# Cholesteryl esters in pooled human reference plasma (NIST SRM 1950)

This pooled human plasma, NIST SRM 1950, comes from 100 adults aged 40 to 50 and serves as a shared reference material for lipid and metabolite analysis. Cholesteryl ester species were quantified by liquid chromatography–mass spectrometry. Most plasma cholesteryl esters are made on HDL by lecithin–cholesterol acyltransferase (LCAT), which transfers a fatty acid from phosphatidylcholine to cholesterol.

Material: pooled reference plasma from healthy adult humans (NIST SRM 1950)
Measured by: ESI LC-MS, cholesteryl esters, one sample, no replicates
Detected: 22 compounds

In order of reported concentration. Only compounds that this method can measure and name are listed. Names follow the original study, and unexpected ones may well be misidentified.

CE 18:2
CE 18:1
CE 20:4
CE 16:0
CE 18:3
CE 16:1
CE 14:0
CE 18:0
CE 20:2
CE 17:1
CE 17:0
CE 20:3
CE 20:0
CE 16:2
CE 22:6
CE 20:1
CE 14:1
CE 15:1
CE 15:0
CE 22:0
CE 22:1
CE 22:2

Cholesteryl linoleate (CE 18:2) is by far the largest species, followed by the oleate and arachidonate esters. This fits the preference of LCAT for fatty acids taken from the sn-2 position of phosphatidylcholine, which is often linoleate. The minor saturated and odd-chain esters lie close together in level, so their relative order is less certain.